== TG 60:3 ==

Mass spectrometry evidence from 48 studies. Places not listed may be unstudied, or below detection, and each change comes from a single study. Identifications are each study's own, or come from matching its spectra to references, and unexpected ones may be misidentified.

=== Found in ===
- blood plasma (Homo sapiens) | 7 studies
- liver (Mus musculus) | 6 studies
- blood serum (Homo sapiens) | 3 studies
- blood plasma (Rattus norvegicus) | 3 studies
- heart (Mus musculus) | 2 studies
- sciatic nerve (Mus musculus) | 2 studies
- blood plasma (Mus musculus) | 2 studies
- lung airways (Mus musculus) | 2 studies
- subcutaneous adipose tissue (Homo sapiens) | 1 study
- visceral adipose tissue (Homo sapiens) | 1 study
- adipocytes (Homo sapiens) | 1 study
- Huh7 cells (Homo sapiens) | 1 study
- Huh-7 Lok cells (Homo sapiens) | 1 study
- K562 cells (Homo sapiens) | 1 study
- BT-549 cells (Homo sapiens) | 1 study
- prostate (Homo sapiens) | 1 study
- 22Rv1 cells (Homo sapiens) | 1 study
- hepatocytes (Homo sapiens) | 1 study
- HCT116 cells (Homo sapiens) | 1 study
- intestinal lumen (Homo sapiens) | 1 study
- stool (Homo sapiens) | 1 study
- HEK293T cells (Homo sapiens) | 1 study
- Hep3B cells (Homo sapiens) | 1 study
- A549 cells (Homo sapiens) | 1 study
- epididymal adipose tissue (Mus musculus) | 1 study
- skeletal muscle (Mus musculus) | 1 study
- kidney (Mus musculus) | 1 study
- blood serum (Mus musculus) | 1 study
- blood serum (Mus musculus with Toxoplasma gondii) | 1 study
- inguinal adipose tissue (Mus musculus) | 1 study
- perigonadal adipose tissue (Mus musculus) | 1 study
- MC38 tumor (Mus musculus) | 1 study
- visceral adipose tissue (Mus musculus) | 1 study
- feces (Mus musculus) | 1 study
- supraspinatus muscle (Rattus norvegicus) | 1 study
- blood serum (Rattus norvegicus) | 1 study
- gastrocnemius muscle (Rattus norvegicus) | 1 study
- heart (Rattus norvegicus) | 1 study
- kidney (Rattus norvegicus) | 1 study
- lung (Rattus norvegicus) | 1 study
- liver (Rattus norvegicus) | 1 study
- feces (microbial community with Homo sapiens) | 1 study

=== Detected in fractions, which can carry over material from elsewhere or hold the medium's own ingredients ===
- culture medium (Homo sapiens) | 1 study

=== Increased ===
- blood plasma of healthy adults in a meal-challenge crossover study | 2 h after GLA-rich meal vs fasting baseline | 15x (n=22)
- blood plasma of healthy adults in a meal-challenge crossover study | 2 h after control fat meal vs fasting baseline | 5.6x (n=20)
- blood plasma of healthy adult volunteers | 2 h vs 0 h after a control-fat meal | 4.7x (n=20)
- blood plasma of healthy adult volunteers | 4 h vs 0 h after a control-fat meal | 3.7x (n=20)
- blood plasma of healthy adult volunteers | 2 h vs 0 h after a gamma-linolenic acid (borage oil) meal | 15x (n=22)
- blood plasma of healthy adult volunteers | 4 h vs 0 h after a gamma-linolenic acid (borage oil) meal | 11x (n=22)
- blood plasma of healthy adults | 2 h after control fat meal vs before the meal | 4.2x (n=20)
- blood plasma of healthy adults | 4 h after control fat meal vs before the meal | 3.5x (n=20)
- blood plasma of healthy adults | 2 h after GLA-rich borage oil meal vs before the meal | 10x (n=22)
- blood plasma of healthy adults | 4 h after GLA-rich borage oil meal vs before the meal | 7.6x (n=22)
- blood plasma of healthy adults | 2 h vs 0 h after control fat meal | 5.2x (n=20)
- blood plasma of healthy adults | 4 h vs 0 h after control fat meal | 4.1x (n=20)
- blood plasma of healthy adults | 2 h vs 0 h after gamma-linolenic acid fat meal | 14x (n=22)
- blood plasma of healthy adults | 4 h vs 0 h after gamma-linolenic acid fat meal | 9.9x (n=22)
- blood plasma of healthy adults | 2 h vs 0 h after a control fat meal | 4.1x (n=20)
- blood plasma of healthy adults | 2 h vs 0 h after a gamma-linolenic acid-rich fat meal | 21x (n=22)
- blood plasma of healthy adults | 4 h vs 0 h after a gamma-linolenic acid-rich fat meal | 14x (n=22)
- blood plasma of healthy adult volunteers | 2 h after GLA fat meal vs baseline | 14x (n=22)
- blood plasma of healthy adult volunteers | 4 h after GLA fat meal vs baseline | 10x (n=22)
- blood plasma of healthy adult volunteers | 2 h after control fat meal vs baseline | 7.3x (n=20)
- blood plasma of healthy adult volunteers | 4 h after control fat meal vs baseline | 6.1x (n=20)
- blood plasma of healthy adult humans | 2 h vs 0 h after control fat meal | 8.9x (n=20)
- blood plasma of healthy adult humans | 4 h vs 0 h after control fat meal | 6.1x (n=20)
- blood plasma of healthy adult humans | 2 h vs 0 h after gamma-linolenic acid fat meal | 22x (n=22)
- blood plasma of healthy adult humans | 4 h vs 0 h after gamma-linolenic acid fat meal | 19x (n=22)
- blood plasma of healthy adults | 4 h after control fat meal vs before the meal | 7.1x (n=20)
- blood plasma of healthy adults | 2 h after GLA-rich borage oil meal vs before the meal | 29x (n=22)
- blood plasma of healthy adults | 4 h after GLA-rich borage oil meal vs before the meal | 20x (n=22)
- blood plasma of healthy adults | 4 h after control fat meal vs before the meal | 3x (n=20)
- blood plasma of healthy adults | 4 h after gamma-linolenic acid (borage oil) meal vs before the meal | 7x (n=22)
- plasma of male Sprague-Dawley rats | isoproterenol-induced myocardial ischemia vs control | 2.2x (n=6)
- blood plasma of rats fed a low-fat control diet | after meal vs before meal, control low-fat diet | 2.4x (n=10)
- blood plasma of rats fed a high-fat diet | after meal vs before meal, high-fat diet | 1.7x (n=10)
- human HCT 116 colon carcinoma cells | outer layer of 3D spheroid vs 2D monolayer | 7x (n=4)
- human Hep3B cells expressing wild-type PNPLA3 | oleic acid (24 h) vs basal medium, in wild-type PNPLA3 cells | 4.3x (n=12)
- human Hep3B cells expressing PNPLA3(I148M) | oleic acid (24 h) vs basal medium, in PNPLA3(I148M) cells | 5.2x (n=12)
- cultured primary human hepatocytes | fatty acid-enriched medium vs untreated | 6.8x (n=4)
- human K562 cells | 1000 nM methotrexate (24 h) vs vehicle | 2.2x (n=10)
- prostate tissue from prostate cancer patients | prostate cancer vs adjacent benign tissue | 1.6x (n=48)
- left supraspinatus muscle of rats | 60 days after rotator cuff tear vs before tear | 37x (n=5)

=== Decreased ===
- plasma of female mice with experimental autoimmune encephalomyelitis | lauric acid-rich diet vs normal chow, both with vehicle | 4.8x (n=9)
- blood plasma of Ldlr-/- mice fed a high-fat diet enriched in trans unsaturated fatty acids | myriocin vs no myriocin, both on trans-unsaturated high-fat diet | 2.6x (n=10)
- serum of adult male and female Sprague-Dawley rats | repeated closed-head impacts vs sham, 4 h after | 2.8x (n=11)
- human BT-549 breast cancer cells | eleostearic acid (25 µM, 8 h) vs vehicle, both with non-targeting siRNA | 1.9x (n=3)
- human BT-549 breast cancer cells | eleostearic acid (25 µM, 8 h) vs vehicle, both with ACSL1 siRNA | 1.6x (n=3)